TGGT1_221320 acetyl-CoA carboxylase ACC1 in Toxoplasma gondii [S7VU47]

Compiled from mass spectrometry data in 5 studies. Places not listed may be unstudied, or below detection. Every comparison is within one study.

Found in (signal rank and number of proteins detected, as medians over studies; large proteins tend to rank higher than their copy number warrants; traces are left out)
tachyzoites: #360 of 4400 (3 studies, 120 to 680)
cultured cells: #450 of 2600 (1 study)

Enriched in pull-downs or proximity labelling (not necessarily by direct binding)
anti-HA immunoprecipitations from Toxoplasma gondii tachyzoites; SDHB-HA pull-down vs QCR2-HA pull-down: 2.9× (n=4)